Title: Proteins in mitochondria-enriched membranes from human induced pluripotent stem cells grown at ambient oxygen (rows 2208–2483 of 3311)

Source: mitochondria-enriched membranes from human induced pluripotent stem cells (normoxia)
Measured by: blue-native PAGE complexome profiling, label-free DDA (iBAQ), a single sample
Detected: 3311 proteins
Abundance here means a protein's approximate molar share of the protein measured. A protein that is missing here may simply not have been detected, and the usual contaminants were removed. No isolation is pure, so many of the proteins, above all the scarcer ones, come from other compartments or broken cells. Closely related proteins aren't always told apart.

{"Rank": 2208, "Gene": "TUSC3", "Protein id": "Q13454", "Abundance (ppm)": 19}
{"Rank": 2209, "Gene": "NPM3", "Protein id": "O75607", "Abundance (ppm)": 19}
{"Rank": 2210, "Gene": "RSL1D1", "Protein id": "O76021", "Abundance (ppm)": 19}
{"Rank": 2211, "Gene": "ZNF207", "Protein id": "O43670", "Abundance (ppm)": 19}
{"Rank": 2212, "Gene": "GPAT4", "Protein id": "Q86UL3", "Abundance (ppm)": 19}
{"Rank": 2213, "Gene": "MARS2", "Protein id": "Q96GW9", "Abundance (ppm)": 19}
{"Rank": 2214, "Gene": "SLC16A10", "Protein id": "Q8TF71", "Abundance (ppm)": 19}
{"Rank": 2215, "Gene": "AGPAT4", "Protein id": "Q9NRZ5", "Abundance (ppm)": 19}
{"Rank": 2216, "Gene": "AP1M2", "Protein id": "Q9Y6Q5", "Abundance (ppm)": 19}
{"Rank": 2217, "Gene": "MMP14", "Protein id": "P50281", "Abundance (ppm)": 19}
{"Rank": 2218, "Gene": "LGALS3", "Protein id": "P17931", "Abundance (ppm)": 19}
{"Rank": 2219, "Gene": "PPP5C", "Protein id": "P53041", "Abundance (ppm)": 19}
{"Rank": 2220, "Gene": "TMEM147", "Protein id": "Q9BVK8", "Abundance (ppm)": 19}
{"Rank": 2221, "Gene": "L1RE1", "Protein id": "Q9UN81", "Abundance (ppm)": 19}
{"Rank": 2222, "Gene": "GNA13", "Protein id": "Q14344", "Abundance (ppm)": 19}
{"Rank": 2223, "Gene": "RNF167", "Protein id": "Q9H6Y7", "Abundance (ppm)": 19}
{"Rank": 2224, "Gene": "NUP107", "Protein id": "P57740", "Abundance (ppm)": 19}
{"Rank": 2225, "Gene": "ALDH5A1", "Protein id": "P51649", "Abundance (ppm)": 19}
{"Rank": 2226, "Gene": "IMP3", "Protein id": "Q9NV31", "Abundance (ppm)": 19}
{"Rank": 2227, "Gene": "NAT10", "Protein id": "Q9H0A0", "Abundance (ppm)": 19}
{"Rank": 2228, "Gene": "MTFR1", "Protein id": "Q15390", "Abundance (ppm)": 19}
{"Rank": 2229, "Gene": "TRUB1", "Protein id": "Q8WWH5", "Abundance (ppm)": 19}
{"Rank": 2230, "Gene": "ROR1", "Protein id": "Q01973", "Abundance (ppm)": 19}
{"Rank": 2231, "Gene": "PPIF", "Protein id": "P30405", "Abundance (ppm)": 19}
{"Rank": 2232, "Gene": "FKRP", "Protein id": "Q9H9S5", "Abundance (ppm)": 18}
{"Rank": 2233, "Gene": "RRAGD/RRAGC", "Protein id": "Q9NQL2", "Abundance (ppm)": 18}
{"Rank": 2234, "Gene": "TRIM71", "Protein id": "Q2Q1W2", "Abundance (ppm)": 18}
{"Rank": 2235, "Gene": "RTN2", "Protein id": "O75298", "Abundance (ppm)": 18}
{"Rank": 2236, "Gene": "NXN", "Protein id": "Q6DKJ4", "Abundance (ppm)": 18}
{"Rank": 2237, "Gene": "ARL3", "Protein id": "P36405", "Abundance (ppm)": 18}
{"Rank": 2238, "Gene": "QTRT2", "Protein id": "Q9H974", "Abundance (ppm)": 18}
{"Rank": 2239, "Gene": "ZC3HAV1", "Protein id": "Q7Z2W4", "Abundance (ppm)": 18}
{"Rank": 2240, "Gene": "VBP1", "Protein id": "P61758", "Abundance (ppm)": 18}
{"Rank": 2241, "Gene": "GGT3P/GGT1/GGT2P", "Protein id": "A6NGU5", "Abundance (ppm)": 18}
{"Rank": 2242, "Gene": "MTA3", "Protein id": "Q9BTC8", "Abundance (ppm)": 18}
{"Rank": 2243, "Gene": "AIMP2", "Protein id": "Q13155", "Abundance (ppm)": 18}
{"Rank": 2244, "Gene": "PTGIS", "Protein id": "Q16647", "Abundance (ppm)": 18}
{"Rank": 2245, "Gene": "TRNT1", "Protein id": "Q96Q11", "Abundance (ppm)": 18}
{"Rank": 2246, "Gene": "NUDT1", "Protein id": "P36639", "Abundance (ppm)": 18}
{"Rank": 2247, "Gene": "RAB3GAP2", "Protein id": "Q9H2M9", "Abundance (ppm)": 18}
{"Rank": 2248, "Gene": "LYPLAL1", "Protein id": "Q5VWZ2", "Abundance (ppm)": 18}
{"Rank": 2249, "Gene": "RAB39A", "Protein id": "Q14964", "Abundance (ppm)": 18}
{"Rank": 2250, "Gene": "MUL1", "Protein id": "Q969V5", "Abundance (ppm)": 18}
{"Rank": 2251, "Gene": "VSIG10", "Protein id": "Q8N0Z9", "Abundance (ppm)": 18}
{"Rank": 2252, "Gene": "COPS7A", "Protein id": "Q9UBW8", "Abundance (ppm)": 18}
{"Rank": 2253, "Gene": "MAOB", "Protein id": "P27338", "Abundance (ppm)": 18}
{"Rank": 2254, "Gene": "WFS1", "Protein id": "O76024", "Abundance (ppm)": 18}
{"Rank": 2255, "Gene": "MTARC2", "Protein id": "Q969Z3", "Abundance (ppm)": 18}
{"Rank": 2256, "Gene": "SEC31A", "Protein id": "O94979", "Abundance (ppm)": 18}
{"Rank": 2257, "Gene": "NUCB2", "Protein id": "P80303", "Abundance (ppm)": 18}
{"Rank": 2258, "Gene": "MAGED2", "Protein id": "Q9UNF1", "Abundance (ppm)": 18}
{"Rank": 2259, "Gene": "CLINT1", "Protein id": "Q14677", "Abundance (ppm)": 18}
{"Rank": 2260, "Gene": "YTHDF3", "Protein id": "Q7Z739", "Abundance (ppm)": 18}
{"Rank": 2261, "Gene": "LGALS3BP", "Protein id": "Q08380", "Abundance (ppm)": 18}
{"Rank": 2262, "Gene": "COMTD1", "Protein id": "Q86VU5", "Abundance (ppm)": 18}
{"Rank": 2263, "Gene": "ANXA4", "Protein id": "P09525", "Abundance (ppm)": 18}
{"Rank": 2264, "Gene": "NCS1", "Protein id": "P62166", "Abundance (ppm)": 18}
{"Rank": 2265, "Gene": "NFXL1", "Protein id": "Q6ZNB6", "Abundance (ppm)": 18}
{"Rank": 2266, "Gene": "NUP160", "Protein id": "Q12769", "Abundance (ppm)": 18}
{"Rank": 2267, "Gene": "ACADS", "Protein id": "P16219", "Abundance (ppm)": 18}
{"Rank": 2268, "Gene": "GFPT1", "Protein id": "Q06210", "Abundance (ppm)": 18}
{"Rank": 2269, "Gene": "ECPAS", "Protein id": "Q5VYK3", "Abundance (ppm)": 18}
{"Rank": 2270, "Gene": "DBT", "Protein id": "P11182", "Abundance (ppm)": 18}
{"Rank": 2271, "Gene": "ODR4", "Protein id": "Q5SWX8", "Abundance (ppm)": 18}
{"Rank": 2272, "Gene": "METTL15", "Protein id": "A6NJ78", "Abundance (ppm)": 18}
{"Rank": 2273, "Gene": "SARDH", "Protein id": "Q9UL12", "Abundance (ppm)": 18}
{"Rank": 2274, "Gene": "COMT", "Protein id": "P21964", "Abundance (ppm)": 18}
{"Rank": 2275, "Gene": "NUDCD1", "Protein id": "Q96RS6", "Abundance (ppm)": 18}
{"Rank": 2276, "Gene": "NES", "Protein id": "P48681", "Abundance (ppm)": 17}
{"Rank": 2277, "Gene": "SLC39A11", "Protein id": "Q8N1S5", "Abundance (ppm)": 17}
{"Rank": 2278, "Gene": "CARS1", "Protein id": "P49589", "Abundance (ppm)": 17}
{"Rank": 2279, "Gene": "RHBDD2", "Protein id": "Q6NTF9", "Abundance (ppm)": 17}
{"Rank": 2280, "Gene": "DNAJC30", "Protein id": "Q96LL9", "Abundance (ppm)": 17}
{"Rank": 2281, "Gene": "ZDHHC17", "Protein id": "Q8IUH5", "Abundance (ppm)": 17}
{"Rank": 2282, "Gene": "PFDN2", "Protein id": "Q9UHV9", "Abundance (ppm)": 17}
{"Rank": 2283, "Gene": "NUBP2", "Protein id": "Q9Y5Y2", "Abundance (ppm)": 17}
{"Rank": 2284, "Gene": "DCTN2", "Protein id": "Q13561", "Abundance (ppm)": 17}
{"Rank": 2285, "Gene": "TMF1", "Protein id": "P82094", "Abundance (ppm)": 17}
{"Rank": 2286, "Gene": "GNG4", "Protein id": "P50150", "Abundance (ppm)": 17}
{"Rank": 2287, "Gene": "NUP43", "Protein id": "Q8NFH3", "Abundance (ppm)": 17}
{"Rank": 2288, "Gene": "RRM1", "Protein id": "P23921", "Abundance (ppm)": 17}
{"Rank": 2289, "Gene": "ABCG2", "Protein id": "Q9UNQ0", "Abundance (ppm)": 17}
{"Rank": 2290, "Gene": "SUPV3L1", "Protein id": "Q8IYB8", "Abundance (ppm)": 17}
{"Rank": 2291, "Gene": "NDRG3", "Protein id": "Q9UGV2", "Abundance (ppm)": 17}
{"Rank": 2292, "Gene": "ACBD3", "Protein id": "Q9H3P7", "Abundance (ppm)": 17}
{"Rank": 2293, "Gene": "SF3A1", "Protein id": "Q15459", "Abundance (ppm)": 17}
{"Rank": 2294, "Gene": "SLC12A2", "Protein id": "P55011", "Abundance (ppm)": 17}
{"Rank": 2295, "Gene": "ACTL6A", "Protein id": "O96019", "Abundance (ppm)": 17}
{"Rank": 2296, "Gene": "SF3B1", "Protein id": "O75533", "Abundance (ppm)": 17}
{"Rank": 2297, "Gene": "SLC38A7", "Protein id": "Q9NVC3", "Abundance (ppm)": 17}
{"Rank": 2298, "Gene": "SEL1L", "Protein id": "Q9UBV2", "Abundance (ppm)": 17}
{"Rank": 2299, "Gene": "RNPEP", "Protein id": "Q9H4A4", "Abundance (ppm)": 17}
{"Rank": 2300, "Gene": "GRIPAP1", "Protein id": "Q4V328", "Abundance (ppm)": 17}
{"Rank": 2301, "Gene": "RHOC", "Protein id": "P08134", "Abundance (ppm)": 17}
{"Rank": 2302, "Gene": "SCPEP1", "Protein id": "Q9HB40", "Abundance (ppm)": 17}
{"Rank": 2303, "Gene": "SMIM26", "Protein id": "A0A096LP01", "Abundance (ppm)": 17}
{"Rank": 2304, "Gene": "B4GALT5", "Protein id": "O43286", "Abundance (ppm)": 17}
{"Rank": 2305, "Gene": "NUP133", "Protein id": "Q8WUM0", "Abundance (ppm)": 17}
{"Rank": 2306, "Gene": "ZDHHC20", "Protein id": "Q5W0Z9", "Abundance (ppm)": 16}
{"Rank": 2307, "Gene": "P3H3", "Protein id": "Q8IVL6", "Abundance (ppm)": 16}
{"Rank": 2308, "Gene": "PCYT1A", "Protein id": "P49585", "Abundance (ppm)": 16}
{"Rank": 2309, "Gene": "RBP1", "Protein id": "P09455", "Abundance (ppm)": 16}
{"Rank": 2310, "Gene": "PNPLA4", "Protein id": "P41247", "Abundance (ppm)": 16}
{"Rank": 2311, "Gene": "RNH1", "Protein id": "P13489", "Abundance (ppm)": 16}
{"Rank": 2312, "Gene": "ERLEC1", "Protein id": "Q96DZ1", "Abundance (ppm)": 16}
{"Rank": 2313, "Gene": "DYNLRB1/DYNLRB2", "Protein id": "Q9NP97", "Abundance (ppm)": 16}
{"Rank": 2314, "Gene": "METTL9", "Protein id": "Q9H1A3", "Abundance (ppm)": 16}
{"Rank": 2315, "Gene": "ITPR3", "Protein id": "Q14573", "Abundance (ppm)": 16}
{"Rank": 2316, "Gene": "ISCA2", "Protein id": "Q86U28", "Abundance (ppm)": 16}
{"Rank": 2317, "Gene": "SRRM2", "Protein id": "Q9UQ35", "Abundance (ppm)": 16}
{"Rank": 2318, "Gene": "SNRPB/SNRPN", "Protein id": "P14678", "Abundance (ppm)": 16}
{"Rank": 2319, "Gene": "DARS2", "Protein id": "Q6PI48", "Abundance (ppm)": 16}
{"Rank": 2320, "Gene": "DGUOK", "Protein id": "Q16854", "Abundance (ppm)": 16}
{"Rank": 2321, "Gene": "VPS25", "Protein id": "Q9BRG1", "Abundance (ppm)": 16}
{"Rank": 2322, "Gene": "PLTP", "Protein id": "P55058", "Abundance (ppm)": 16}
{"Rank": 2323, "Gene": "NARS1", "Protein id": "O43776", "Abundance (ppm)": 16}
{"Rank": 2324, "Gene": "SERINC5", "Protein id": "Q86VE9", "Abundance (ppm)": 16}
{"Rank": 2325, "Gene": "FAM20B", "Protein id": "O75063", "Abundance (ppm)": 16}
{"Rank": 2326, "Gene": "MRPL42", "Protein id": "Q9Y6G3", "Abundance (ppm)": 16}
{"Rank": 2327, "Gene": "PBXIP1", "Protein id": "Q96AQ6", "Abundance (ppm)": 16}
{"Rank": 2328, "Gene": "TNFRSF10B", "Protein id": "O14763", "Abundance (ppm)": 16}
{"Rank": 2329, "Gene": "EHD4", "Protein id": "Q9H223", "Abundance (ppm)": 16}
{"Rank": 2330, "Gene": "NUTF2", "Protein id": "P61970", "Abundance (ppm)": 16}
{"Rank": 2331, "Gene": "COPG2", "Protein id": "Q9UBF2", "Abundance (ppm)": 16}
{"Rank": 2332, "Gene": "CAPG", "Protein id": "P40121", "Abundance (ppm)": 16}
{"Rank": 2333, "Gene": "CHPT1", "Protein id": "Q8WUD6", "Abundance (ppm)": 16}
{"Rank": 2334, "Gene": "XPNPEP1", "Protein id": "Q9NQW7", "Abundance (ppm)": 16}
{"Rank": 2335, "Gene": "TXNDC15", "Protein id": "Q96J42", "Abundance (ppm)": 16}
{"Rank": 2336, "Gene": "EIF4A2", "Protein id": "Q14240", "Abundance (ppm)": 16}
{"Rank": 2337, "Gene": "TBCC", "Protein id": "Q15814", "Abundance (ppm)": 16}
{"Rank": 2338, "Gene": "THEM4", "Protein id": "Q5T1C6", "Abundance (ppm)": 15}
{"Rank": 2339, "Gene": "CUL4A", "Protein id": "Q13619", "Abundance (ppm)": 15}
{"Rank": 2340, "Gene": "SLC9A6", "Protein id": "Q92581", "Abundance (ppm)": 15}
{"Rank": 2341, "Gene": "SMARCE1", "Protein id": "Q969G3", "Abundance (ppm)": 15}
{"Rank": 2342, "Gene": "SNCA", "Protein id": "P37840", "Abundance (ppm)": 15}
{"Rank": 2343, "Gene": "ASPH", "Protein id": "Q12797", "Abundance (ppm)": 15}
{"Rank": 2344, "Gene": "MYL11", "Protein id": "Q96A32", "Abundance (ppm)": 15}
{"Rank": 2345, "Gene": "MAPK1", "Protein id": "P28482", "Abundance (ppm)": 15}
{"Rank": 2346, "Gene": "IGSF3", "Protein id": "O75054", "Abundance (ppm)": 15}
{"Rank": 2347, "Gene": "PPIC", "Protein id": "P45877", "Abundance (ppm)": 15}
{"Rank": 2348, "Gene": "BAG2", "Protein id": "O95816", "Abundance (ppm)": 15}
{"Rank": 2349, "Gene": "VMA22", "Protein id": "Q96NT0", "Abundance (ppm)": 15}
{"Rank": 2350, "Gene": "CLCN5", "Protein id": "P51795", "Abundance (ppm)": 15}
{"Rank": 2351, "Gene": "EIF3D", "Protein id": "O15371", "Abundance (ppm)": 15}
{"Rank": 2352, "Gene": "STX6", "Protein id": "O43752", "Abundance (ppm)": 15}
{"Rank": 2353, "Gene": "DUSP3", "Protein id": "P51452", "Abundance (ppm)": 15}
{"Rank": 2354, "Gene": "DNAJA1", "Protein id": "P31689", "Abundance (ppm)": 15}
{"Rank": 2355, "Gene": "SORT1", "Protein id": "Q99523", "Abundance (ppm)": 15}
{"Rank": 2356, "Gene": "TMEM192", "Protein id": "Q8IY95", "Abundance (ppm)": 15}
{"Rank": 2357, "Gene": "MACF1", "Protein id": "Q9UPN3", "Abundance (ppm)": 15}
{"Rank": 2358, "Gene": "SUMF2", "Protein id": "Q8NBJ7", "Abundance (ppm)": 15}
{"Rank": 2359, "Gene": "MIEF2", "Protein id": "Q96C03", "Abundance (ppm)": 15}
{"Rank": 2360, "Gene": "PTPN9", "Protein id": "P43378", "Abundance (ppm)": 15}
{"Rank": 2361, "Gene": "NADK2", "Protein id": "Q4G0N4", "Abundance (ppm)": 15}
{"Rank": 2362, "Gene": "SEMA4C", "Protein id": "Q9C0C4", "Abundance (ppm)": 15}
{"Rank": 2363, "Gene": "SPATS2L", "Protein id": "Q9NUQ6", "Abundance (ppm)": 15}
{"Rank": 2364, "Gene": "SCARB1", "Protein id": "Q8WTV0", "Abundance (ppm)": 15}
{"Rank": 2365, "Gene": "NOSIP", "Protein id": "Q9Y314", "Abundance (ppm)": 15}
{"Rank": 2366, "Gene": "ACACA", "Protein id": "Q13085", "Abundance (ppm)": 15}
{"Rank": 2367, "Gene": "SPARC", "Protein id": "P09486", "Abundance (ppm)": 15}
{"Rank": 2368, "Gene": "FARS2", "Protein id": "O95363", "Abundance (ppm)": 15}
{"Rank": 2369, "Gene": "GNPTAB", "Protein id": "Q3T906", "Abundance (ppm)": 15}
{"Rank": 2370, "Gene": "EHD1", "Protein id": "Q9H4M9", "Abundance (ppm)": 15}
{"Rank": 2371, "Gene": "VARS2", "Protein id": "Q5ST30", "Abundance (ppm)": 15}
{"Rank": 2372, "Gene": "KPNA4", "Protein id": "O00629", "Abundance (ppm)": 15}
{"Rank": 2373, "Gene": "PGM3", "Protein id": "O95394", "Abundance (ppm)": 15}
{"Rank": 2374, "Gene": "CDC23", "Protein id": "Q9UJX2", "Abundance (ppm)": 15}
{"Rank": 2375, "Gene": "CCS", "Protein id": "O14618", "Abundance (ppm)": 14}
{"Rank": 2376, "Gene": "CNNM3", "Protein id": "Q8NE01", "Abundance (ppm)": 14}
{"Rank": 2377, "Gene": "DKC1", "Protein id": "O60832", "Abundance (ppm)": 14}
{"Rank": 2378, "Gene": "AMOT", "Protein id": "Q4VCS5", "Abundance (ppm)": 14}
{"Rank": 2379, "Gene": "RAB23", "Protein id": "Q9ULC3", "Abundance (ppm)": 14}
{"Rank": 2380, "Gene": "ABHD4", "Protein id": "Q8TB40", "Abundance (ppm)": 14}
{"Rank": 2381, "Gene": "SLC7A11", "Protein id": "Q9UPY5", "Abundance (ppm)": 14}
{"Rank": 2382, "Gene": "STAU1", "Protein id": "O95793", "Abundance (ppm)": 14}
{"Rank": 2383, "Gene": "PTPRZ1", "Protein id": "P23471", "Abundance (ppm)": 14}
{"Rank": 2384, "Gene": "DCUN1D5", "Protein id": "Q9BTE7", "Abundance (ppm)": 14}
{"Rank": 2385, "Gene": "BCAT2", "Protein id": "O15382", "Abundance (ppm)": 14}
{"Rank": 2386, "Gene": "ST6GAL1", "Protein id": "P15907", "Abundance (ppm)": 14}
{"Rank": 2387, "Gene": "SDF2L1", "Protein id": "Q9HCN8", "Abundance (ppm)": 14}
{"Rank": 2388, "Gene": "MTIF2", "Protein id": "P46199", "Abundance (ppm)": 14}
{"Rank": 2389, "Gene": "DDX24", "Protein id": "Q9GZR7", "Abundance (ppm)": 14}
{"Rank": 2390, "Gene": "CBR3", "Protein id": "O75828", "Abundance (ppm)": 14}
{"Rank": 2391, "Gene": "MBLAC2", "Protein id": "Q68D91", "Abundance (ppm)": 14}
{"Rank": 2392, "Gene": "DHDDS", "Protein id": "Q86SQ9", "Abundance (ppm)": 14}
{"Rank": 2393, "Gene": "NDUFAF8", "Protein id": "A1L188", "Abundance (ppm)": 14}
{"Rank": 2394, "Gene": "RPA1", "Protein id": "P27694", "Abundance (ppm)": 14}
{"Rank": 2395, "Gene": "CRMP1", "Protein id": "Q14194", "Abundance (ppm)": 14}
{"Rank": 2396, "Gene": "GATM", "Protein id": "P50440", "Abundance (ppm)": 14}
{"Rank": 2397, "Gene": "STAT1", "Protein id": "P42224", "Abundance (ppm)": 14}
{"Rank": 2398, "Gene": "SLC11A2", "Protein id": "P49281", "Abundance (ppm)": 14}
{"Rank": 2399, "Gene": "B3GAT3", "Protein id": "O94766", "Abundance (ppm)": 14}
{"Rank": 2400, "Gene": "RHBDD3", "Protein id": "Q9Y3P4", "Abundance (ppm)": 14}
{"Rank": 2401, "Gene": "PRCP", "Protein id": "P42785", "Abundance (ppm)": 14}
{"Rank": 2402, "Gene": "MFSD11", "Protein id": "O43934", "Abundance (ppm)": 14}
{"Rank": 2403, "Gene": "SCAMP5", "Protein id": "Q8TAC9", "Abundance (ppm)": 14}
{"Rank": 2404, "Gene": "GABRB3", "Protein id": "P28472", "Abundance (ppm)": 14}
{"Rank": 2405, "Gene": "EIF4G2", "Protein id": "P78344", "Abundance (ppm)": 14}
{"Rank": 2406, "Gene": "DMAC2", "Protein id": "Q9NW81", "Abundance (ppm)": 14}
{"Rank": 2407, "Gene": "COPS5", "Protein id": "Q92905", "Abundance (ppm)": 14}
{"Rank": 2408, "Gene": "WDR31", "Protein id": "Q8NA23", "Abundance (ppm)": 14}
{"Rank": 2409, "Gene": "PTPRF", "Protein id": "P10586", "Abundance (ppm)": 14}
{"Rank": 2410, "Gene": "SLC41A3", "Protein id": "Q96GZ6", "Abundance (ppm)": 14}
{"Rank": 2411, "Gene": "NUP98", "Protein id": "P52948", "Abundance (ppm)": 14}
{"Rank": 2412, "Gene": "USP7", "Protein id": "Q93009", "Abundance (ppm)": 13}
{"Rank": 2413, "Gene": "EIF2A", "Protein id": "Q9BY44", "Abundance (ppm)": 13}
{"Rank": 2414, "Gene": "PLXNB2", "Protein id": "O15031", "Abundance (ppm)": 13}
{"Rank": 2415, "Gene": "PEF1", "Protein id": "Q9UBV8", "Abundance (ppm)": 13}
{"Rank": 2416, "Gene": "DBNL", "Protein id": "Q9UJU6", "Abundance (ppm)": 13}
{"Rank": 2417, "Gene": "ENTPD6", "Protein id": "O75354", "Abundance (ppm)": 13}
{"Rank": 2418, "Gene": "RAB2B", "Protein id": "Q8WUD1", "Abundance (ppm)": 13}
{"Rank": 2419, "Gene": "PYCARD", "Protein id": "Q9ULZ3", "Abundance (ppm)": 13}
{"Rank": 2420, "Gene": "PVR", "Protein id": "P15151", "Abundance (ppm)": 13}
{"Rank": 2421, "Gene": "ALKBH1", "Protein id": "Q13686", "Abundance (ppm)": 13}
{"Rank": 2422, "Gene": "UPF1", "Protein id": "Q92900", "Abundance (ppm)": 13}
{"Rank": 2423, "Gene": "PEA15", "Protein id": "Q15121", "Abundance (ppm)": 13}
{"Rank": 2424, "Gene": "GGCX", "Protein id": "P38435", "Abundance (ppm)": 13}
{"Rank": 2425, "Gene": "EXT2", "Protein id": "Q93063", "Abundance (ppm)": 13}
{"Rank": 2426, "Gene": "COLGALT1", "Protein id": "Q8NBJ5", "Abundance (ppm)": 13}
{"Rank": 2427, "Gene": "VANGL1", "Protein id": "Q8TAA9", "Abundance (ppm)": 13}
{"Rank": 2428, "Gene": "PPL", "Protein id": "O60437", "Abundance (ppm)": 13}
{"Rank": 2429, "Gene": "COQ2", "Protein id": "Q96H96", "Abundance (ppm)": 13}
{"Rank": 2430, "Gene": "FLAD1", "Protein id": "Q8NFF5", "Abundance (ppm)": 13}
{"Rank": 2431, "Gene": "POFUT2", "Protein id": "Q9Y2G5", "Abundance (ppm)": 13}
{"Rank": 2432, "Gene": "TNPO3", "Protein id": "Q9Y5L0", "Abundance (ppm)": 13}
{"Rank": 2433, "Gene": "ADPRS", "Protein id": "Q9NX46", "Abundance (ppm)": 13}
{"Rank": 2434, "Gene": "STEAP3", "Protein id": "Q658P3", "Abundance (ppm)": 13}
{"Rank": 2435, "Gene": "MICU2", "Protein id": "Q8IYU8", "Abundance (ppm)": 13}
{"Rank": 2436, "Gene": "RAB30", "Protein id": "Q15771", "Abundance (ppm)": 13}
{"Rank": 2437, "Gene": "ADAM17", "Protein id": "P78536", "Abundance (ppm)": 13}
{"Rank": 2438, "Gene": "C18orf32", "Protein id": "Q8TCD1", "Abundance (ppm)": 13}
{"Rank": 2439, "Gene": "ARID3B", "Protein id": "Q8IVW6", "Abundance (ppm)": 13}
{"Rank": 2440, "Gene": "ATXN10", "Protein id": "Q9UBB4", "Abundance (ppm)": 13}
{"Rank": 2441, "Gene": "ARMC6", "Protein id": "Q6NXE6", "Abundance (ppm)": 13}
{"Rank": 2442, "Gene": "DYNC1LI1", "Protein id": "Q9Y6G9", "Abundance (ppm)": 13}
{"Rank": 2443, "Gene": "OGDHL", "Protein id": "Q9ULD0", "Abundance (ppm)": 13}
{"Rank": 2444, "Gene": "SLC6A9", "Protein id": "P48067", "Abundance (ppm)": 13}
{"Rank": 2445, "Gene": "TES", "Protein id": "Q9UGI8", "Abundance (ppm)": 13}
{"Rank": 2446, "Gene": "ARL15", "Protein id": "Q9NXU5", "Abundance (ppm)": 13}
{"Rank": 2447, "Gene": "CROCC", "Protein id": "Q5TZA2", "Abundance (ppm)": 13}
{"Rank": 2448, "Gene": "ACOX3", "Protein id": "O15254", "Abundance (ppm)": 13}
{"Rank": 2449, "Gene": "SLC29A2", "Protein id": "Q14542", "Abundance (ppm)": 13}
{"Rank": 2450, "Gene": "JMJD8", "Protein id": "Q96S16", "Abundance (ppm)": 13}
{"Rank": 2451, "Gene": "MTG1", "Protein id": "Q9BT17", "Abundance (ppm)": 13}
{"Rank": 2452, "Gene": "GLYR1", "Protein id": "Q49A26", "Abundance (ppm)": 13}
{"Rank": 2453, "Gene": "COQ8B", "Protein id": "Q96D53", "Abundance (ppm)": 13}
{"Rank": 2454, "Gene": "PACSIN2", "Protein id": "Q9UNF0", "Abundance (ppm)": 13}
{"Rank": 2455, "Gene": "LRRFIP2", "Protein id": "Q9Y608", "Abundance (ppm)": 13}
{"Rank": 2456, "Gene": "UBR4", "Protein id": "Q5T4S7", "Abundance (ppm)": 13}
{"Rank": 2457, "Gene": "ABCC4", "Protein id": "O15439", "Abundance (ppm)": 13}
{"Rank": 2458, "Gene": "NR2F6", "Protein id": "P10588", "Abundance (ppm)": 13}
{"Rank": 2459, "Gene": "FAM98A", "Protein id": "Q8NCA5", "Abundance (ppm)": 13}
{"Rank": 2460, "Gene": "SIL1", "Protein id": "Q9H173", "Abundance (ppm)": 13}
{"Rank": 2461, "Gene": "FSTL1", "Protein id": "Q12841", "Abundance (ppm)": 13}
{"Rank": 2462, "Gene": "TMEM63B", "Protein id": "Q5T3F8", "Abundance (ppm)": 13}
{"Rank": 2463, "Gene": "TXNRD1", "Protein id": "Q16881", "Abundance (ppm)": 13}
{"Rank": 2464, "Gene": "HELLS", "Protein id": "Q9NRZ9", "Abundance (ppm)": 13}
{"Rank": 2465, "Gene": "FAM234A", "Protein id": "Q9H0X4", "Abundance (ppm)": 12}
{"Rank": 2466, "Gene": "DDI2", "Protein id": "Q5TDH0", "Abundance (ppm)": 12}
{"Rank": 2467, "Gene": "HUWE1", "Protein id": "Q7Z6Z7", "Abundance (ppm)": 12}
{"Rank": 2468, "Gene": "SRSF10", "Protein id": "O75494", "Abundance (ppm)": 12}
{"Rank": 2469, "Gene": "SRRT", "Protein id": "Q9BXP5", "Abundance (ppm)": 12}
{"Rank": 2470, "Gene": "NUDT9", "Protein id": "Q9BW91", "Abundance (ppm)": 12}
{"Rank": 2471, "Gene": "HPCAL1/HPCA/NCALD", "Protein id": "P37235", "Abundance (ppm)": 12}
{"Rank": 2472, "Gene": "EPHA1", "Protein id": "P21709", "Abundance (ppm)": 12}
{"Rank": 2473, "Gene": "MGAT2", "Protein id": "Q10469", "Abundance (ppm)": 12}
{"Rank": 2474, "Gene": "TMEM63A", "Protein id": "O94886", "Abundance (ppm)": 12}
{"Rank": 2475, "Gene": "FAM234B", "Protein id": "A2RU67", "Abundance (ppm)": 12}
{"Rank": 2476, "Gene": "DCTN1", "Protein id": "Q14203", "Abundance (ppm)": 12}
{"Rank": 2477, "Gene": "RAB25", "Protein id": "P57735", "Abundance (ppm)": 12}
{"Rank": 2478, "Gene": "EIF3M", "Protein id": "Q7L2H7", "Abundance (ppm)": 12}
{"Rank": 2479, "Gene": "CHDH", "Protein id": "Q8NE62", "Abundance (ppm)": 12}
{"Rank": 2480, "Gene": "OSBP", "Protein id": "P22059", "Abundance (ppm)": 12}
{"Rank": 2481, "Gene": "CDC123", "Protein id": "O75794", "Abundance (ppm)": 12}
{"Rank": 2482, "Gene": "SLC4A2", "Protein id": "P04920", "Abundance (ppm)": 12}
{"Rank": 2483, "Gene": "HSCB", "Protein id": "Q8IWL3", "Abundance (ppm)": 12}